**Salicyl alcohol**

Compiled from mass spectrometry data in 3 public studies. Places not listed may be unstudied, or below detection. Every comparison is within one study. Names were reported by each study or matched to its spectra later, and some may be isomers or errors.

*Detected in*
• jejunum lumen (Homo sapiens)	1 study
• HEK293 cells (Homo sapiens)	1 study
• hippocampus (Mus musculus)	1 study
• hypothalamus (Mus musculus)	1 study
• medulla (Mus musculus)	1 study
• midbrain (Mus musculus)	1 study
• olfactory bulb (Mus musculus)	1 study
• pons (Mus musculus)	1 study
• thalamus (Mus musculus)	1 study
• basal ganglia (Mus musculus)	1 study

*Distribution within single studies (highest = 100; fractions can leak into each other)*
• Mus musculus: basal ganglia 100, olfactory bulb 41, thalamus 38, hypothalamus 37, down to cerebral cortex 26